## CTSZ Cathepsin Z, Bos taurus [P05689]

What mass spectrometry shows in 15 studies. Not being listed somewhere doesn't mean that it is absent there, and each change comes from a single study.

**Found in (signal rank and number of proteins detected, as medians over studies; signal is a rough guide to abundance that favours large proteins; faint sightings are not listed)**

• myoblasts — rank 100 of 4800 (1 study)
• liver — rank 170 of 720 (1 study)
• rumen wall — rank 200 of 560 (1 study)
• milk (Bos mutus with Bos taurus) — rank 230 of 410 (1 study)
• kefir (microbial community with Bos taurus) — rank 230 of 390 (1 study)
• kidney — rank 870 of 5200 (1 study)
• milk — rank 240 of 410 (2 studies, 240 to 250)
• granulosa cells — rank 810 of 4100 (1 study)
• cottage cheese (microbial community with Bos taurus) — rank 380 of 700 (1 study)
• yogurt (microbial community with Bos taurus) — rank 390 of 580 (1 study)
• submandibular gland — rank 1100 of 3100 (1 study)
• corpus luteum — rank 980 of 1700 (1 study)
• peripheral blood lymphocytes — rank 1100 of 1900 (1 study)
• soft palate epithelial cells (Bos taurus with Foot-and-mouth disease virus) — rank 1300 of 2400 (1 study)
• endometrial epithelial cells — rank 1200 of 1700 (1 study)
• cumulus cells — rank 1400 of 2100 (1 study)
• testis — rank 2000 of 4400 (1 study)
• anterior pituitary — rank 2000 of 3800 (1 study)

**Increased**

• small extracellular vesicles isolated by ultracentrifugation from foetal bovine serum | heat inactivation after EV depletion vs no heat inactivation | 1.8-fold (n=3)

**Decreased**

• primary bovine myoblast lines derived from skeletal muscle and expanded in culture | conventional differentiation medium vs undifferentiated myoblasts in myoblast medium | 3.9-fold (n=2)